# Mus musculus Hopx Homeodomain-only protein

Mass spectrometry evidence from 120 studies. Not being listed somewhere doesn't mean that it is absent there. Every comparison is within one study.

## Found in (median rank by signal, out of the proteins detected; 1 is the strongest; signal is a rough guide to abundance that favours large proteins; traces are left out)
lung | rank 760 of 5000 (17 studies, middle half 560 to 1900)
Paneth cells (Mus musculus with Salmonella enterica) | rank 870 of 4600 (1 study)
Paneth cells | rank 900 of 4600 (1 study)
left atrium | rank 1100 of 5500 (1 study)
T cells | rank 1400 of 7400 (1 study)
saliva | rank 830 of 2700 (1 study)
right atrium | rank 1200 of 5500 (1 study)
cerebellum | rank 1200 of 5700 (6 studies, 250 to 2400)
tear fluid | rank 640 of 1300 (2 studies, 220 to 1100)
right ventricle | rank 1300 of 4900 (3 studies, 740 to 1400)
left ventricle | rank 1300 of 4900 (4 studies, 770 to 2400)
kidney glomerulus | rank 1800 of 8800 (1 study)
heart left ventricle | rank 1200 of 3500 (2 studies, 1000 to 1400)
heart | rank 1300 of 3800 (22 studies, middle half 780 to 2000)
stomach | rank 1900 of 8000 (2 studies, 1300 to 2600)
lung tumor | rank 1800 of 5500 (1 study)
CD8+ T cells | rank 1800 of 5200 (4 studies, 1300 to 2200)
glomerulus | rank 2300 of 6300 (1 study)
cardiac outflow tract | rank 2300 of 6200 (1 study)
cerebrospinal fluid | rank 1300 of 1900 (1 study)
hippocampus | rank 2600 of 6500 (9 studies, middle half 1300 to 3000)
intestine | rank 2800 of 7600 (3 studies, 1300 to 3100)
cerebral cortex | rank 2700 of 7100 (4 studies, 920 to 5900)
activated splenocytes | rank 2400 of 5000 (1 study)
spleen T cells | rank 2000 of 3300 (1 study)
kidney tubules | rank 2700 of 6100 (2 studies, 2100 to 3300)
cortex | rank 2800 of 6700 (1 study)
small intestine | rank 2900 of 6900 (1 study)
cortico-hippocampal neurons | rank 2200 of 4000 (1 study)
lens | rank 2100 of 3200 (1 study)
intestinal organoids | rank 2800 of 5300 (2 studies, 2800 to 2900)
liver | rank 3100 of 6300 (18 studies, middle half 2500 to 3600)
brain endothelial cells | rank 3200 of 6400 (2 studies, 2800 to 3500)
peritoneal macrophages | rank 3300 of 6800 (1 study)
brain | rank 3700 of 7700 (8 studies, middle half 3100 to 4600)
spleen | rank 3800 of 7900 (4 studies, 3500 to 4300)
corpus callosum | rank 3000 of 4500 (1 study)
embryonic cerebral cortex | rank 3300 of 5300 (1 study)
testis | rank 4200 of 8600 (1 study)
colon | rank 4500 of 9400 (2 studies, 3300 to 5800)
AML cells | rank 3500 of 5600 (1 study)
CD4+ T cells | rank 4100 of 6100 (1 study)
gonadal white adipocytes | rank 4700 of 7600 (1 study)
glomeruli | rank 5500 of 9700 (1 study)
spinal cord macrophages | rank 5500 of 8400 (1 study)

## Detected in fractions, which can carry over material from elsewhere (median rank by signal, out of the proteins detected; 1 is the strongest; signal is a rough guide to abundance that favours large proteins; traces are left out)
lung, nuclear extract | rank 1600 of 7400 (1 study)

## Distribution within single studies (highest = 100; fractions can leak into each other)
cerebellum 100, hippocampus 48, cerebral cortex 22
cerebellum 100, septum 36, hippocampus 32, striatum 17, down to olfactory bulb 15

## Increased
4 weeks vs 1 week of age — brain of C57BL/6J mice — 1.8x (n=9)
lysolecithin lesion at 14 dpi vs no injection — corpus callosum of mice — 1.6x (n=5)
Yamanaka factor induction (i4F-NES) vs control — cortex of E15.5 mouse embryos — 2.6x (n=4)
GLP-1RA vs vehicle — hypothalamus of male diet-induced obese C57BL/6J mice — 1.6x (n=5)
4 weeks vs 1 week of age — liver of C57BL/6J mice — quantified only in 4 weeks (n=10)
cold (5 °C) vs thermoneutral (30 °C), 3 weeks — liver of male C57BL/6J mice — 1.8x (n=8)
C26 tumour-bearing cachexia vs PBS control, both vehicle-treated — liver of adult male CD2F1 mice — 1.6x (n=4)
32 °C vs 37 °C, both in 350 mOsm/l medium — quiescent primary lung fibroblasts from mice, grown to confluence in culture — 1.8x (n=2)

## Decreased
CD3/CD28 stimulation for 48 h vs not stimulated, Foxk1 knockout — CD8+ T cells from wild-type mice — 2.5x (n=4)
heterozygous Chchd10 mutant knock-in vs wild type — heart tissue of mice — 1.8x (n=4)
differentiated enterocyte-like state (Wnt inhibition with IWP-2) vs crypt-like state (Wnt stimulation with CHIR99021) — mini-gut organoids grown from mouse Lgr5+ intestinal stem cells in Matrigel — 5.6x (n=3)
differentiated (Wnt inhibition, IWP-2) vs crypt-like (Wnt stimulation, CHIR99021) — mini-gut organoids grown in Matrigel from mouse Lgr5+ intestinal stem cells — 5.6x (n=3)
4-OHT-induced Cdk8 deletion (Cdk8/19 knockout) vs ethanol vehicle — small intestinal organoids from VillinCreER T2 Cdk8 flox/flox Cdk19 knockout mice — 2x (n=3)
postnatal day 30 vs postnatal day 1, wild type — whole lenses of postnatal day 30 C57BL/6J mice vs whole lenses of postnatal day 1 C57BL/6J mice — 1.7x (n=3)
Western diet with sugar water vs low-fat control diet — liver of adult male B6129SF1/J mice — 2.3x (n=10)
bleomycin (21 days) vs PBS, in wild type — lung of adult C57BL/6J mice — 1.3x (n=3)
24 h 2D culture of primary hepatocytes vs whole liver — primary hepatocytes isolated from liver of adult male C57BL/6NTac mice and 2D-cultured vs liver of adult male C57BL/6NTac mice — 7.8x (n=8)
Pkp2 conditional knockout vs control — right ventricle of mice — 2.1x (n=5)
high-fat diet, L-NAME and chronic hypoxia vs standard chow diet — right ventricle of adult mice — 1.6x (n=4)
corneal abrasion (18 h) vs basal, in Pax6+/+ mice — tears of adult female mice — 1.7x (n=5)

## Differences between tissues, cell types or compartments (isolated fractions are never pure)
cerebellum vs frontal cortex — Mus musculus — 6.4x higher (n=8)
Lgr5-high cells vs Lgr5-low cells — Mus musculus — 2.1x higher (n=12)
liver vs kidney — Mus musculus — 1.7x higher (n=4)
lung vs liver, ZT7 — Mus musculus nuclear extract — 7x higher (n=3)

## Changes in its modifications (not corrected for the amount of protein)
S61 phosphorylation (Q8R1H0): HBSS starvation (1 h) vs fed DMEM, in ULK1-re-expressing cells — ULK1/ULK2 double knockout mouse embryonic fibroblasts — 4.8x lower (n=5)